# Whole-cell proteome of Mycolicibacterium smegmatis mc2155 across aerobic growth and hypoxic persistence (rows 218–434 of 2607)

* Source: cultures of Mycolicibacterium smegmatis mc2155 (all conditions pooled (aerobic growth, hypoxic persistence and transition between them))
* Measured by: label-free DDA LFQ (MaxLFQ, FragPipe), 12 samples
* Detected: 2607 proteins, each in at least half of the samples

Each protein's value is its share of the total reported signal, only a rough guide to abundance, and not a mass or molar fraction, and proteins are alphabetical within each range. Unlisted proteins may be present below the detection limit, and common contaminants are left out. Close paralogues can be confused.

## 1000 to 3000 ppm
gene	accession	protein_name
alaS	A0QWQ4	Alanine--tRNA ligase
MSMEG_0216	A0QNZ3	3-hydroxyacyl-CoA dehydrogenase
MSMEG_0234	A0QP11	Metallopeptidase
MSMEG_1665	A0QT04	Aldehyde dehydrogenase (NAD) family protein
MSMEG_1812	A0QTE6	Acyl-CoA carboxylase subunit epsilon
MSMEG_3945	A0QZ96	Universal stress protein family protein
MSMEG_4301	A0R090	Acyl-CoA synthase
MSMEG_6412	A0R637	DUF4261 domain-containing protein
orB	A0R170	Alpha oxoglutarate ferredoxin oxidoreductase, beta subunit
pepN	A0R1B3	Aminopeptidase N
rplK	A0QS45	Large ribosomal subunit protein uL11
sufD	A0QX00	FeS assembly protein SufD
thiD	A0QQP1	Phosphomethylpyrimidine kinase

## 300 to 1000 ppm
symbol	accession	name
add	A0QT14	Adenosine deaminase
argC	A0QYT2	N-acetyl-gamma-glutamyl-phosphate reductase
argG	A0QYS6	Argininosuccinate synthase
aroB	A0QWR1	3-dehydroquinate synthase
asd	A0R5N7	Aspartate-semialdehyde dehydrogenase
aspS	A0QWN3	Aspartate--tRNA(Asp/Asn) ligase
atpC	A0R1Z9	ATP synthase epsilon chain
atpF	A0R204	ATP synthase subunit b
bfr	A0QY79	Bacterioferritin
carB	A0QWS5	Carbamoyl-phosphate synthase large chain
chdC	A0QW25	Coproheme decarboxylase
clpP	A0R197	ATP-dependent Clp protease proteolytic subunit
coaA	A0R2V9	Pantothenate kinase
cobA	A0QVL7	Uroporphyrin-III C-methyltransferase
dxs	A0QW19	1-deoxy-D-xylulose-5-phosphate synthase
efp	A0QWR4	Elongation factor P
fbaA	A0QQH0	Fructose-bisphosphate aldolase
folD	A0QSY5	Bifunctional protein FolD
frr	A0QVE0	Ribosome-recycling factor
ftsE	A0QU61	Cell division ATP-binding protein FtsE
ftsY	A0QV26	Signal recognition particle receptor FtsY
ftsZ	A0R012	Cell division protein FtsZ
galU	A0R3H1	UTP--glucose-1-phosphate uridylyltransferase
gatA	A0QUX0	Glutamyl-tRNA(Gln) amidotransferase subunit A
gcvP	A0QYF7	Glycine dehydrogenase (decarboxylating)
gcvT	A0R067	Aminomethyltransferase
gdh	A0R1C2	NAD-specific glutamate dehydrogenase
glcB	A0QYF5	Malate synthase G
glfT2	A0R628	Galactofuranosyltransferase GlfT2
glmM	A0QSQ1	Phosphoglucosamine mutase
grpE	A0QQC9	Protein GrpE
gyrB	A0QNE0	DNA gyrase subunit B
hpf	A0QTK6	Ribosome hibernation promoting factor
hybA	A0QUM6	Hydrogenase-2, small subunit
hypD	A0QUN9	Hydrogenase expression/formation protein HypD
ileS	A0QX46	Isoleucine--tRNA ligase
ilvA	A0QX60	L-threonine dehydratase
ilvB	A0QUX6	Acetolactate synthase
infB	A0QVM7	Translation initiation factor IF-2
ispD	A0R560	2-C-methyl-D-erythritol 4-phosphate cytidylyltransferase
ispG	A0QVH9	4-hydroxy-3-methylbut-2-en-1-yl diphosphate synthase (flavodoxin)
leuA	A0R5Q2	2-isopropylmalate synthase
leuS	A0R7H5	Leucine--tRNA ligase
lprG	A0QWU8	Lipoarabinomannan carrier protein LprG
ltaE	A0R0N9	L-threonine aldolase, low-specificity
menB	A0QRD3	1,4-dihydroxy-2-naphthoyl-CoA synthase
mpa	A0QZ54	Proteasome-associated ATPase
mqo	A0QVL2	Probable malate:quinone oxidoreductase
mshC	A0QZY0	L-cysteine:1D-myo-inositol 2-amino-2-deoxy-alpha-D-glucopyranoside ligase
MSMEG_0035	A0QNG7	FHA domain protein
MSMEG_0220	A0QNZ7	Monoacylglycerol lipase
MSMEG_0239	A0QP16	O-acetylhomoserine/O-acetylserine sulfhydrylase
MSMEG_0317	A0QP93	DUF3068 domain-containing protein
MSMEG_0372	A0QPE7	Oxidoreductase, short chain dehydrogenase/reductase family protein
MSMEG_0400	A0QPH5	Phenyloxazoline synthase MbtB
MSMEG_0415	A0QPJ0	NADH-fmn oxidoreductase
MSMEG_0422	A0QPJ7	Transferase
MSMEG_0539	A0QPW2	Transcriptional regulator, Crp/Fnr family protein
MSMEG_0550	A0QPX3	Sulfonate binding protein
MSMEG_0636	A0QQ58	SnoaL-like domain-containing protein
MSMEG_0683	A0QQA3	SnoaL-like domain-containing protein
MSMEG_0702	A0QQC1	Monooxygenase
MSMEG_0741	A0QQF9	Bac_luciferase domain-containing protein
MSMEG_0750	A0QQG9	Membrane protein
MSMEG_0912	A0QQX7	3-hydroxybutyryl-CoA dehydrogenase
MSMEG_0913	A0QQX8	Methoxy mycolic acid synthase 1
MSMEG_0930	A0QQZ5	Serine 3-dehydrogenase
MSMEG_1053	A0QRB3	Pyrrolo-quinoline quinone
MSMEG_1108	A0QRG4	Hydrolase, alpha/beta fold family protein
MSMEG_1285	A0QRY7	Tetratricopeptide repeat family protein
MSMEG_1334	A0QS36	Metallo-beta-lactamase family protein
MSMEG_1350	A0QS49	Cyclopropane-fatty-acyl-phospholipid synthase 1
MSMEG_1393	A0QS91	Threonine rich protein
MSMEG_1416	A0QSB1	Pyridine nucleotide-disulphide oxidoreductase
MSMEG_1513	A0QSK7	Bac_luciferase domain-containing protein
MSMEG_1515	A0QSK9	Two-component sensor histidine kinase
MSMEG_1516	A0QSL0	Thioredoxin reductase
MSMEG_1679	A0QT17	Peptidase M20 domain-containing protein 2
MSMEG_1823	A0QTF6	TIGR03089 family protein
MSMEG_1834	A0QTG6	Phosphomannomutase/phosphoglucomutase
MSMEG_1937	A0QTR5	Molybdopterin biosynthesis protein MoeB
MSMEG_1959	A0QTT7	UPF0182 protein MSMEG_1959/MSMEI_1915
MSMEG_2027	A0QU01	Nitroreductase
MSMEG_2081	A0QU54	Putative acyl-CoA dehydrogenase
MSMEG_2450	A0QV52	Adenosylmethionine--8-amino-7-oxononanoate transaminase
MSMEG_2595	A0QVJ4	Gamma-glutamylisopropylamide synthetase
MSMEG_2641	A0QVP0	Enoyl-CoA hydratase
MSMEG_2695	A0QVU2	35 kDa protein
MSMEG_2727	A0QVX3	Glutamate binding protein
MSMEG_2739	A0QVY4	LGFP repeat-containing protein
MSMEG_2750	A0QVZ3	Iron-dependent repressor IdeR
MSMEG_2762	A0QW04	Inositol-phosphate phosphatase
MSMEG_3058	A0QWT6	Lipoprotein
MSMEG_3080	A0QWV8	Putative gluconeogenesis factor
MSMEG_3228	A0QXA4	Acyl-CoA thioesterase II
MSMEG_3235	A0QXB0	ABC-type amino acid transport system, secreted component
MSMEG_3253	A0QXC6	SalK
MSMEG_3280	A0QXF3	Polyamine-binding lipoprotein
MSMEG_3375	A0QXP3	Alcohol dehydrogenase
MSMEG_3505	A0QY21	6-aminohexanoate-cyclic-dimer hydrolase
MSMEG_3576	A0QY91	Alpha-amylase 3
MSMEG_3594	A0QYA9	Anthranilate dioxygenase reductase
MSMEG_3618	A0QYD3	Alanine and proline-rich secreted protein Apa
MSMEG_3662	A0QYH7	Mannose-binding lectin
MSMEG_3663	A0QYH8	Oxidoreductase
MSMEG_3733	A0QYP5	Glutathione peroxidase
MSMEG_3810	A0QYW5	Hydrolase
MSMEG_3881	A0QZ34	Proline dipeptidase
MSMEG_3935	A0QZ86	Integrase
MSMEG_3940	A0QZ91	Universal stress protein family protein
MSMEG_3955	A0QZA6	Homotrimeric NAD(P)H:flavin mononucleotide oxidoreductase
MSMEG_4381	A0R0G8	Amidase
MSMEG_4474	A0R0Q9	Acyl-CoA oxidase
MSMEG_4475	A0R0R0	LppP protein
MSMEG_4527	A0R0W1	Assimilatory sulfite reductase (ferredoxin)
MSMEG_4537	A0R0X1	Major membrane protein I
MSMEG_4709	A0R1D1	Enoyl-CoA hydratase
MSMEG_4742	A0R1G3	Clavaldehyde dehydrogenase
MSMEG_4753	A0R1H3	Antioxidant, AhpC/TSA family protein
MSMEG_4847	A0R1R5	Transcriptional regulator, TetR family protein
MSMEG_4915	A0R1Y2	Glycogen phosphorylase
MSMEG_4917	A0R1Y5	Tetratricopeptide repeat domain protein
MSMEG_4957	A0R221	Homoserine dehydrogenase
MSMEG_4976	A0R239	Isochorismatase hydrolase
MSMEG_5122	A0R2I1	Ferredoxin
MSMEG_5136	A0R2J4	Helix-turn-helix motif
MSMEG_5170	A0R2M8	Pyridoxamine 5'-phosphate oxidase family protein
MSMEG_5197	A0R2Q5	Long-chain specific acyl-CoA dehydrogenase
MSMEG_5245	A0R2V3	Universal stress protein family protein
MSMEG_5248	A0R2V6	Acyl-[ACP] desaturase
MSMEG_5276	A0R2Y4	Enoyl-CoA hydratase
MSMEG_5485	A0R3I5	Molybdopterin biosynthesis protein
MSMEG_5486	A0R3I6	Peptidase S1 and S6, chymotrypsin/Hap
MSMEG_5512	A0R3L1	Magnesium chelatase
MSMEG_5635	A0R3Y1	Antitoxin
MSMEG_5664	A0R409	Peptidyl-prolyl cis-trans isomerase
MSMEG_5720	A0R465	3-hydroxyacyl-CoA dehydrogenase
MSMEG_5721	A0R466	Acetyl-CoA acetyltransferase
MSMEG_5725	A0R470	PLP-dependent aminotransferases
MSMEG_5773	A0R4B3	Fatty acid desaturase
MSMEG_5792	A0R4D2	Peroxynitrite isomerase 2
MSMEG_5796	A0R4D6	Glycine cleavage T-protein (Aminomethyl transferase)
MSMEG_5797	A0R4D7	DUF3073 domain-containing protein
MSMEG_5830	A0R4H0	29 kDa antigen Cfp29
MSMEG_5835	A0R4H4	KsdD-like steroid dehydrogenase MSMEG_5835
MSMEG_5837	A0R4H6	Glutathione peroxidase
MSMEG_5839	A0R4H9	Protease 2
MSMEG_6191	A0R5H3	Translation initiation inhibitor
MSMEG_6235	A0R5L6	Thiopurine S-methyltransferase (Tpmt) superfamily protein
MSMEG_6282	A0R5R3	KanY protein
MSMEG_6291	A0R5S1	D-amino-acid dehydrogenase
MSMEG_6309	A0R5T8	ABC transporter, ATP-binding protein
MSMEG_6396	A0R621	Antigen 85-C
MSMEG_6398	A0R623	Antigen 85-A
MSMEG_6402	A0R627	Decaprenylphosphoryl-5-phosphoribose phosphatase
MSMEG_6410	A0R635	Putative Rieske 2Fe-2S iron-sulfur protein MSMEG_6410/MSMEI_6242
MSMEG_6438	A0R663	Nucleoid-structuring protein H-NS
MSMEG_6471	A0R696	Glycine/D-amino acid oxidase
MSMEG_6502	A0R6C7	Secreted protein
MSMEG_6512	A0R6D7	Acyl-CoA dehydrogenase domain protein
MSMEG_6754	A0R724	Enoyl-CoA hydratase 2
msrA	A0R6A2	Peptide methionine sulfoxide reductase MsrA
murA	A0R1Z6	UDP-N-acetylglucosamine 1-carboxyvinyltransferase
ndh	A0QYD6	NADH dehydrogenase
nusA	A0QVM4	Transcription termination/antitermination protein NusA
pat	A0R5X8	Aromatic amino acid aminotransferase
pheS	A0QYT4	Phenylalanine--tRNA ligase alpha subunit
pnp	A0QVQ5	Polyribonucleotide nucleotidyltransferase
ppk	A0QUZ3	Polyphosphate kinase
prcA	A0QZ46	Proteasome subunit alpha
pup	A0QZ48	Prokaryotic ubiquitin-like protein Pup
purB	A0R4I6	Adenylosuccinate lyase
purC	A0R4I0	Phosphoribosylaminoimidazole-succinocarboxamide synthase
pyrE	A0R6E5	Orotate phosphoribosyltransferase
rho	A0R218	Transcription termination factor Rho
rnc	A0QV20	Ribonuclease 3
rplJ	A0QS62	Large ribosomal subunit protein uL10
rplR	A0QSG5	50S ribosomal protein L18
rplT	A0QYU6	Large ribosomal subunit protein bL20
rplU	A0R151	Large ribosomal subunit protein bL21
rpmA	A0R150	Large ribosomal subunit protein bL27
rpmC	A0QSD9	Large ribosomal subunit protein uL29
rpmE	A0R215	Large ribosomal subunit protein bL31
rpmF	A0R3I9	Large ribosomal subunit protein bL32
rpsC	A0QSD7	Small ribosomal subunit protein uS3
rpsG	A0QS97	Small ribosomal subunit protein uS7
rpsH	A0QSG3	Small ribosomal subunit protein uS8
rpsJ	A0QSD0	Small ribosomal subunit protein uS10
rpsP	A0QV37	Small ribosomal subunit protein bS16
rpsQ	A0QSE0	Small ribosomal subunit protein uS17
serS	A0R638	Serine--tRNA ligase
sigA	A0QW02	RNA polymerase sigma factor SigA
sodC	A0QQQ1	Superoxide dismutase
tal	A0QWX9	Transaldolase
thiG	A0QQL0	Thiazole synthase
thiO	A0QQK8	Glycine oxidase ThiO
thpA	A0QYB5	D-threitol-binding protein
tpx	A0QXZ5	Thiol peroxidase
trpC	A0QX95	Indole-3-glycerol phosphate synthase
tsf	A0QVB9	Elongation factor Ts
ureA	A0QYE2	Urease subunit gamma
uvrB	A0QYX0	UvrABC system protein B
yajC	A0QWJ1	Preprotein translocase, YajC subunit
zwf	A0QWX8	Glucose-6-phosphate 1-dehydrogenase